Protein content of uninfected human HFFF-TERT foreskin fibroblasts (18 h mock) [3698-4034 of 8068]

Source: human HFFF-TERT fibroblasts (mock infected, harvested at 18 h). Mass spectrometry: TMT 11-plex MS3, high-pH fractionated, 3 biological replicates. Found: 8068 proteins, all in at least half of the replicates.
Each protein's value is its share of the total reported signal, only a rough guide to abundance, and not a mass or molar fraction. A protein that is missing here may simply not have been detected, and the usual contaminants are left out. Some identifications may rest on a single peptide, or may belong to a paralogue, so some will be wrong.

| Symbol | Description | Abundance (ppm) |
| --- | --- | --- |
| DDX31 | ATP-dependent DNA helicase DDX31 | 58 |
| MRPL30 | Large ribosomal subunit protein uL30m | 58 |
| MRPL47 | Large ribosomal subunit protein uL29m | 58 |
| TADA3 | Transcriptional adapter 3 | 58 |
| MGA | MAX gene-associated protein | 58 |
| PCYT1B | Choline-phosphate cytidylyltransferase B | 58 |
| CHMP4A | Charged multivesicular body protein 4a | 58 |
| SLC2A1 | Solute carrier family 2, facilitated glucose transporter member 1 | 58 |
| GUSB | Beta-glucuronidase | 58 |
| ACADSB | Short/branched chain specific acyl-CoA dehydrogenase, mitochondrial | 58 |
| CYB5A | Cytochrome b5 | 58 |
| CLPTM1 | Putative lipid scramblase CLPTM1 | 58 |
| INTS1 | Integrator complex subunit 1 | 58 |
| MRPS18B | Small ribosomal subunit protein mS40 | 57 |
| APC | Adenomatous polyposis coli protein | 57 |
| COL7A1 | Collagen alpha-1(VII) chain | 57 |
| HIRIP3 | HIRA-interacting protein 3 | 57 |
| SRA1 | Steroid receptor RNA activator 1 | 57 |
| CNTNAP1 | Contactin-associated protein 1 | 57 |
| PPP2R5E | Serine/threonine-protein phosphatase 2A 56 kDa regulatory subunit epsilon isoform | 57 |
| CRNKL1 | Crooked neck-like protein 1 | 57 |
| BABAM2 | BRISC and BRCA1-A complex member 2 | 57 |
| BRAF | Serine/threonine-protein kinase B-raf | 57 |
| FAM107B | Protein FAM107B | 57 |
| RIDA | 2-iminobutanoate/2-iminopropanoate deaminase | 57 |
| STXBP4 | Syntaxin-binding protein 4 | 57 |
| AMPH | Amphiphysin | 57 |
| CMBL | Carboxymethylenebutenolidase homolog | 57 |
| TBCEL | Tubulin-specific chaperone cofactor E-like protein | 57 |
| ZWILCH | Protein zwilch homolog | 57 |
| EEF2K | Eukaryotic elongation factor 2 kinase | 57 |
| SEPTIN6 | Septin-6 | 57 |
| PSMB8 | Proteasome subunit beta type-8 | 57 |
| CYGB | Cytoglobin | 57 |
| MASTL | Serine/threonine-protein kinase greatwall | 57 |
| EIF4EBP1 | Eukaryotic translation initiation factor 4E-binding protein 1 | 57 |
| CGAS | Cyclic GMP-AMP synthase | 57 |
| SBF2 | Myotubularin-related protein 13 | 57 |
| SP140L | Nuclear body protein SP140-like protein | 57 |
| COIL | Coilin | 57 |
| GPT2 | Alanine aminotransferase 2 | 57 |
| SELENOS | Selenoprotein S | 57 |
| PACSIN3 | Protein kinase C and casein kinase substrate in neurons protein 3 | 57 |
| USP36 | Ubiquitin carboxyl-terminal hydrolase 36 | 57 |
| ATP5ME | ATP synthase F(0) complex subunit e, mitochondrial | 57 |
| PAXBP1 | PAX3- and PAX7-binding protein 1 | 57 |
| ARHGEF11 | Rho guanine nucleotide exchange factor 11 | 57 |
| RRAGB | Ras-related GTP-binding protein B | 57 |
| RBM33 | RNA-binding protein 33 | 57 |
| SMAP1 | Stromal membrane-associated protein 1 | 57 |
| POLB | DNA polymerase beta | 57 |
| ABL1 | Tyrosine-protein kinase ABL1 | 57 |
| GID8 | Glucose-induced degradation protein 8 homolog | 57 |
| KTI12 | Protein KTI12 homolog | 57 |
| IGFBP4 | Insulin-like growth factor-binding protein 4 | 57 |
| HSPA13 | Heat shock 70 kDa protein 13 | 57 |
| SH3D19 | SH3 domain-containing protein 19 | 57 |
| PIR | Pirin | 57 |
| FNTA | Protein farnesyltransferase/geranylgeranyltransferase type-1 subunit alpha | 57 |
| CDCA8 | Borealin | 57 |
| SPC25 | Kinetochore protein Spc25 | 57 |
| ERI1 | 3'-5' exoribonuclease 1 | 56 |
| STEAP3 | Metalloreductase STEAP3 | 56 |
| CAMK4 | Calcium/calmodulin-dependent protein kinase type IV | 56 |
| MDK | Midkine | 56 |
| CENPC | Centromere protein C | 56 |
| PLK1 | Serine/threonine-protein kinase PLK1 | 56 |
| COASY | Bifunctional coenzyme A synthase | 56 |
| TRIP13 | Pachytene checkpoint protein 2 homolog | 56 |
| GPS2 | G protein pathway suppressor 2 | 56 |
| CCDC186 | Coiled-coil domain-containing protein 186 | 56 |
| PRKRA | Interferon-inducible double-stranded RNA-dependent protein kinase activator A | 56 |
| ALPK2 | Alpha-protein kinase 2 | 56 |
| AARS2 | Alanine--tRNA ligase, mitochondrial | 56 |
| NGDN | Neuroguidin | 56 |
| LRRC57 | Leucine-rich repeat-containing protein 57 | 56 |
| CPNE2 | Copine-2 | 56 |
| DMXL1 | DmX-like protein 1 | 56 |
| CRYZL1 | Quinone oxidoreductase-like protein 1 | 56 |
| MCRIP1 | Mapk-regulated corepressor-interacting protein 1 | 56 |
| CISD2 | CDGSH iron-sulfur domain-containing protein 2 | 56 |
| MRPS27 | Small ribosomal subunit protein mS27 | 56 |
| TMEM209 | Transmembrane protein 209 | 56 |
| RAB5A | Ras-related protein Rab-5A | 56 |
| ARHGAP31 | Rho GTPase-activating protein 31 | 56 |
| ODF2 | Outer dense fiber protein 2 | 56 |
| FER | Tyrosine-protein kinase Fer | 56 |
| SLC30A9 | Proton-coupled zinc antiporter SLC30A9, mitochondrial | 56 |
| DSEL | Dermatan-sulfate epimerase-like protein | 56 |
| ERCC5 | DNA excision repair protein ERCC-5 | 56 |
| SAMD9L | Sterile alpha motif domain-containing protein 9-like | 56 |
| LRRC8A | Volume-regulated anion channel subunit LRRC8A | 56 |
| FAT4 | Protocadherin Fat 4 | 56 |
| NT5C2 | Cytosolic purine 5'-nucleotidase | 56 |
| SLC9A1 | Sodium/hydrogen exchanger 1 | 56 |
| MRPL38 | Large ribosomal subunit protein mL38 | 56 |
| RUFY3 | Protein RUFY3 | 56 |
| TLK1 | Serine/threonine-protein kinase tousled-like 1 | 56 |
| KDM2A | Lysine-specific demethylase 2A | 56 |
| EVI5L | EVI5-like protein | 56 |
| TERT | Telomerase reverse transcriptase | 56 |
| RNASEH2B | Ribonuclease H2 subunit B | 56 |
| CMC1 | COX assembly mitochondrial protein homolog | 56 |
| HTATIP2 | Protein HTATIP2 | 56 |
| MRI1 | Methylthioribose-1-phosphate isomerase | 55 |
| LAMA2 | Laminin subunit alpha-2 | 55 |
| MGME1 | Mitochondrial genome maintenance exonuclease 1 | 55 |
| EHMT2 | Histone-lysine N-methyltransferase EHMT2 | 55 |
| BDH2 | Dehydrogenase/reductase SDR family member 6 | 55 |
| PSD3 | PH and SEC7 domain-containing protein 3 | 55 |
| MAP1LC3B | Microtubule-associated protein 1 light chain 3 beta | 55 |
| GIPC1 | PDZ domain-containing protein GIPC1 | 55 |
| BUB1B | Mitotic checkpoint serine/threonine-protein kinase BUB1 beta | 55 |
| DCAF7 | DDB1- and CUL4-associated factor 7 | 55 |
| CACTIN | Splicing factor Cactin | 55 |
| RTN3 | Reticulon-3 | 55 |
| GTF2H1 | General transcription factor IIH subunit 1 | 55 |
| SFN | 14-3-3 protein sigma | 55 |
| LENG1 | Leukocyte receptor cluster member 1 | 55 |
| MBOAT7 | Membrane-bound acylglycerophosphatidylinositol O-acyltransferase MBOAT7 | 55 |
| AKAP10 | A-kinase anchor protein 10, mitochondrial | 55 |
| PARG | Poly(ADP-ribose) glycohydrolase | 55 |
| FBXO38 | F-box only protein 38 | 55 |
| KLHL22 | Kelch-like protein 22 | 55 |
| PLCD1 | 1-phosphatidylinositol 4,5-bisphosphate phosphodiesterase delta-1 | 55 |
| MAB21L2 | Protein mab-21-like 2 | 55 |
| BST1 | ADP-ribosyl cyclase/cyclic ADP-ribose hydrolase 2 | 55 |
| VPS26C | Vacuolar protein sorting-associated protein 26C | 55 |
| ALG11 | GDP-Man:Man(3)GlcNAc(2)-PP-Dol alpha-1,2-mannosyltransferase | 55 |
| RABL3 | Rab-like protein 3 | 55 |
| VSIR | V-type immunoglobulin domain-containing suppressor of T-cell activation | 55 |
| PDCL | Phosducin-like protein | 55 |
| MRPL27 | Large ribosomal subunit protein bL27m | 55 |
| HINT3 | Adenosine 5'-monophosphoramidase HINT3 | 55 |
| WWC2 | Protein WWC2 | 55 |
| STRN4 | Striatin-4 | 55 |
| JMJD1C | Probable JmjC domain-containing histone demethylation protein 2C | 55 |
| TERF2 | Telomeric repeat-binding factor 2 | 55 |
| ANKRD27 | Ankyrin repeat domain-containing protein 27 | 55 |
| DUSP12 | Dual specificity protein phosphatase 12 | 55 |
| GPALPP1 | GPALPP motifs-containing protein 1 | 55 |
| PRPF18 | Pre-mRNA-splicing factor 18 | 55 |
| ZMYND11 | Zinc finger MYND domain-containing protein 11 | 55 |
| RNF25 | E3 ubiquitin-protein ligase RNF25 | 55 |
| TOMM5 | Mitochondrial import receptor subunit TOM5 homolog | 55 |
| RALBP1 | RalA-binding protein 1 | 55 |
| ZNHIT6 | Box C/D snoRNA protein 1 | 55 |
| GCFC2 | Intron Large complex component GCFC2 | 54 |
| ALS2 | Alsin | 54 |
| DDRGK1 | DDRGK domain-containing protein 1 | 54 |
| PTPN2 | Tyrosine-protein phosphatase non-receptor type 2 | 54 |
| FGFR1 | Fibroblast growth factor receptor 1 | 54 |
| CXXC1 | CXXC-type zinc finger protein 1 | 54 |
| KAT7 | Histone acetyltransferase KAT7 | 54 |
| TRAF5 | TNF receptor-associated factor 5 | 54 |
| ZNRD2 | Protein ZNRD2 | 54 |
| DHPS | Deoxyhypusine synthase | 54 |
| DDX19A | ATP-dependent RNA helicase DDX19A | 54 |
| INTS14 | Integrator complex subunit 14 | 54 |
| RRP8 | Ribosomal RNA-processing protein 8 | 54 |
| MGLL | Monoglyceride lipase | 54 |
| CRELD2 | Protein disulfide isomerase CRELD2 | 54 |
| MRPL13 | Large ribosomal subunit protein uL13m | 54 |
| AHDC1 | Transcription factor Gibbin | 54 |
| PSMF1 | Proteasome inhibitor PI31 subunit | 54 |
| SIRT2 | NAD-dependent protein deacetylase sirtuin-2 | 54 |
| FTH1 | Ferritin heavy chain | 54 |
| PM20D2 | Xaa-Arg dipeptidase | 54 |
| SNF8 | Vacuolar-sorting protein SNF8 | 54 |
| WRNIP1 | ATPase WRNIP1 | 54 |
| INTS2 | Integrator complex subunit 2 | 54 |
| UFM1 | Ubiquitin-fold modifier 1 | 54 |
| M6PR | Cation-dependent mannose-6-phosphate receptor | 54 |
| ZHX3 | Zinc fingers and homeoboxes protein 3 | 54 |
| CCDC91 | Coiled-coil domain-containing protein 91 | 54 |
| LAMTOR5 | Ragulator complex protein LAMTOR5 | 54 |
| LRCH2 | Leucine-rich repeat and calponin homology domain-containing protein 2 | 54 |
| CTH | Cystathionine gamma-lyase | 54 |
| HELZ | Probable helicase with zinc finger domain | 53 |
| RSBN1L | Lysine-specific demethylase RSBN1L | 53 |
| NECTIN2 | Nectin-2 | 53 |
| SCFD2 | Sec1 family domain-containing protein 2 | 53 |
| SIRT1 | NAD-dependent protein deacetylase sirtuin-1 | 53 |
| SURF4 | Surfeit locus protein 4 | 53 |
| SETD1A | Histone-lysine N-methyltransferase SETD1A | 53 |
| UEVLD | Ubiquitin-conjugating enzyme E2 variant 3 | 53 |
| ECD | Protein ecdysoneless homolog | 53 |
| PIK3R4 | Phosphoinositide 3-kinase regulatory subunit 4 | 53 |
| TRAPPC9 | Trafficking protein particle complex subunit 9 | 53 |
| DNAJC17 | DnaJ homolog subfamily C member 17 | 53 |
| FST | Follistatin | 53 |
| NUDT1 | Oxidized purine nucleoside triphosphate hydrolase | 53 |
| VPS37B | Vacuolar protein sorting-associated protein 37B | 53 |
| CLCN7 | H(+)/Cl(-) exchange transporter 7 | 53 |
| HYPK | Huntingtin-interacting protein K | 53 |
| ZDHHC5 | Palmitoyltransferase ZDHHC5 | 53 |
| UBE2L6 | Ubiquitin/ISG15-conjugating enzyme E2 L6 | 53 |
| PYM1 | Partner of Y14 and mago | 53 |
| SNRPC | U1 small nuclear ribonucleoprotein C | 53 |
| ALKBH8 | tRNA (carboxymethyluridine(34)-5-O)-methyltransferase ALKBH8 | 53 |
| SPRYD7 | SPRY domain-containing protein 7 | 53 |
| TMOD1 | Tropomodulin-1 | 53 |
| RUFY2 | RUN and FYVE domain-containing protein 2 | 53 |
| GALNT6 | Polypeptide N-acetylgalactosaminyltransferase 6 | 53 |
| SESTD1 | SEC14 domain and spectrin repeat-containing protein 1 | 53 |
| PARP9 | Protein mono-ADP-ribosyltransferase PARP9 | 53 |
| SPDL1 | Protein Spindly | 53 |
| ZNF609 | Zinc finger protein 609 | 53 |
| IPO11 | Importin-11 | 53 |
| SETD7 | Histone-lysine N-methyltransferase SETD7 | 53 |
| ARHGEF28 | Rho guanine nucleotide exchange factor 28 | 53 |
| GRWD1 | Glutamate-rich WD repeat-containing protein 1 | 53 |
| TGS1 | Trimethylguanosine synthase | 53 |
| C5orf22 | UPF0489 protein C5orf22 | 53 |
| CENPE | Centromere-associated protein E | 53 |
| SLC39A14 | Metal cation symporter ZIP14 | 53 |
| NEDD4L | E3 ubiquitin-protein ligase NEDD4-like | 53 |
| LIN54 | Protein lin-54 homolog | 53 |
| ADAMTS1 | A disintegrin and metalloproteinase with thrombospondin motifs 1 | 53 |
| TRMT112 | Multifunctional methyltransferase subunit TRM112-like protein | 53 |
| BNIP1 | Vesicle transport protein SEC20 | 53 |
| AFG2B | ATPase family gene 2 protein homolog B | 53 |
| BECN1 | Beclin-1 | 53 |
| RND3 | Rho-related GTP-binding protein RhoE | 53 |
| PIGT | GPI-anchor transamidase component PIGT | 53 |
| MYCBP | c-Myc-binding protein | 53 |
| TECPR2 | Tectonin beta-propeller repeat-containing protein 2 | 53 |
| ATP7A | Copper-transporting ATPase 1 | 53 |
| EIF2B2 | Translation initiation factor eIF2B subunit beta | 52 |
| SGCB | Beta-sarcoglycan | 52 |
| PTPRS | Receptor-type tyrosine-protein phosphatase S | 52 |
| SAMD4B | Protein Smaug homolog 2 | 52 |
| CCDC134 | Coiled-coil domain-containing protein 134 | 52 |
| RBM7 | RNA-binding protein 7 | 52 |
| DLC1 | Rho GTPase-activating protein 7 | 52 |
| RANBP9 | Ran-binding protein 9 | 52 |
| GLA | Alpha-galactosidase A | 52 |
| DDX49 | Probable ATP-dependent RNA helicase DDX49 | 52 |
| MAPKAP1 | Target of rapamycin complex 2 subunit MAPKAP1 | 52 |
| PLEKHA6 | Pleckstrin homology domain-containing family A member 6 | 52 |
| SCAMP3 | Secretory carrier-associated membrane protein 3 | 52 |
| ZNF830 | Zinc finger protein 830 | 52 |
| RPS19BP1 | Active regulator of SIRT1 | 52 |
| QSOX2 | Sulfhydryl oxidase 2 | 52 |
| SP3 | Transcription factor Sp3 | 52 |
| MRPS11 | Small ribosomal subunit protein uS11m | 52 |
| SMAP2 | Stromal membrane-associated protein 2 | 52 |
| KCMF1 | E3 ubiquitin-protein ligase KCMF1 | 52 |
| DYRK1A | Dual specificity tyrosine-phosphorylation-regulated kinase 1A | 52 |
| AAR2 | Protein AAR2 homolog | 52 |
| LAYN | Layilin | 52 |
| GCSH | Glycine cleavage system H protein, mitochondrial | 52 |
| GCDH | Glutaryl-CoA dehydrogenase, mitochondrial | 52 |
| DCN | Decorin | 52 |
| SGCE | Epsilon-sarcoglycan | 52 |
| SETX | Probable helicase senataxin | 52 |
| SLC44A2 | Choline transporter-like protein 2 | 52 |
| LZTS2 | Leucine zipper putative tumor suppressor 2 | 52 |
| MRPL32 | Large ribosomal subunit protein bL32m | 52 |
| NDUFB6 | NADH dehydrogenase [ubiquinone] 1 beta subcomplex subunit 6 | 52 |
| MYO15A | Unconventional myosin-XV | 52 |
| INTS8 | Integrator complex subunit 8 | 52 |
| HEXIM1 | Protein HEXIM1 | 52 |
| NDUFA8 | NADH dehydrogenase [ubiquinone] 1 alpha subcomplex subunit 8 | 52 |
| MRPS17 | Small ribosomal subunit protein uS17m | 52 |
| BAZ2A | Bromodomain adjacent to zinc finger domain protein 2A | 52 |
| SKA3 | Spindle and kinetochore-associated protein 3 | 52 |
| DCTD | Deoxycytidylate deaminase | 51 |
| ARID5B | AT-rich interactive domain-containing protein 5B | 51 |
| DNAJC19 | Mitochondrial import inner membrane translocase subunit TIM14 | 51 |
| POLE | DNA polymerase epsilon catalytic subunit A | 51 |
| COG8 | Conserved oligomeric Golgi complex subunit 8 | 51 |
| GTF3C2 | General transcription factor 3C polypeptide 2 | 51 |
| TMED5 | Transmembrane emp24 domain-containing protein 5 | 51 |
| NDE1 | Nuclear distribution protein nudE homolog 1 | 51 |
| ATG5 | Autophagy protein 5 | 51 |
| CPSF4 | Cleavage and polyadenylation specificity factor subunit 4 | 51 |
| DNAJC6 | Auxilin | 51 |
| PVR | Poliovirus receptor | 51 |
| NUP42 | Nucleoporin NUP42 | 51 |
| NIT1 | Deaminated glutathione amidase | 51 |
| FKBP11 | Peptidyl-prolyl cis-trans isomerase FKBP11 | 51 |
| DNAJB14 | DnaJ homolog subfamily B member 14 | 51 |
| RRP7A | Ribosomal RNA-processing protein 7 homolog A | 51 |
| TSEN34 | tRNA-splicing endonuclease subunit Sen34 | 51 |
| GORAB | RAB6-interacting golgin | 51 |
| FIBP | Acidic fibroblast growth factor intracellular-binding protein | 51 |
| DCUN1D1 | DCN1-like protein 1 | 51 |
| MRPL22 | Large ribosomal subunit protein uL22m | 51 |
| EZH2 | Histone-lysine N-methyltransferase EZH2 | 51 |
| TP53I11 | Tumor protein p53-inducible protein 11 | 51 |
| MTA3 | Metastasis-associated protein MTA3 | 51 |
| RAB5B | Ras-related protein Rab-5B | 51 |
| UBQLN4 | Ubiquilin-4 | 51 |
| RINT1 | RAD50-interacting protein 1 | 51 |
| DIPK1A | Divergent protein kinase domain 1A | 51 |
| PALS1 | Protein PALS1 | 51 |
| RER1 | Protein RER1 | 51 |
| DTNBP1 | Dysbindin | 51 |
| NHSL3 | NHS-like protein 3 | 51 |
| VPS51 | Vacuolar protein sorting-associated protein 51 homolog | 51 |
| GJA1 | Gap junction alpha-1 protein | 51 |
| SCIN | Scinderin | 51 |
| TUT4 | Terminal uridylyltransferase 4 | 51 |
| RAD18 | E3 ubiquitin-protein ligase RAD18 | 51 |
| SCO2 | Protein SCO2 homolog, mitochondrial | 51 |
| GALNT5 | Polypeptide N-acetylgalactosaminyltransferase 5 | 51 |
| FSD1 | Fibronectin type III and SPRY domain-containing protein 1 | 51 |
| NAA16 | N-alpha-acetyltransferase 16, NatA auxiliary subunit | 51 |
| STRIP1 | Striatin-interacting protein 1 | 51 |
| PHAX | Phosphorylated adapter RNA export protein | 51 |
| POLR2M | DNA-directed RNA polymerase II subunit GRINL1A | 51 |
| UVRAG | UV radiation resistance-associated gene protein | 51 |
| NT5DC3 | 5'-nucleotidase domain-containing protein 3 | 51 |
| PRKACB | cAMP-dependent protein kinase catalytic subunit beta | 51 |
| SCARF2 | Scavenger receptor class F member 2 | 50 |
| CHCHD4 | Mitochondrial intermembrane space import and assembly protein 40 | 50 |
| RPS4Y2 | Small ribosomal subunit protein eS4, Y isoform 2 | 50 |
| WDR91 | WD repeat-containing protein 91 | 50 |
| MAPKBP1 | Mitogen-activated protein kinase-binding protein 1 | 50 |
| VAMP7 | Vesicle-associated membrane protein 7 | 50 |
| AEBP1 | Adipocyte enhancer-binding protein 1 | 50 |
| CNOT2 | CCR4-NOT transcription complex subunit 2 | 50 |
| PPM1B | Protein phosphatase 1B | 50 |
| ARAP3 | Arf-GAP with Rho-GAP domain, ANK repeat and PH domain-containing protein 3 | 50 |
| TTI2 | TELO2-interacting protein 2 | 50 |
| EXOSC6 | Exosome complex component MTR3 | 50 |
| PLIN2 | Perilipin-2 | 50 |
| RIOK2 | Serine/threonine-protein kinase RIO2 | 50 |
| NIPSNAP3A | Protein NipSnap homolog 3A | 50 |
| LOXL3 | Lysyl oxidase homolog 3 | 50 |
| XPO4 | Exportin-4 | 50 |
| NAXD | ATP-dependent (S)-NAD(P)H-hydrate dehydratase | 50 |
| ABHD14B | Putative protein-lysine deacylase ABHD14B | 50 |
| USP25 | Ubiquitin carboxyl-terminal hydrolase 25 | 50 |
| CRTC2 | CREB-regulated transcription coactivator 2 | 50 |
| MAPK7 | Mitogen-activated protein kinase 7 | 50 |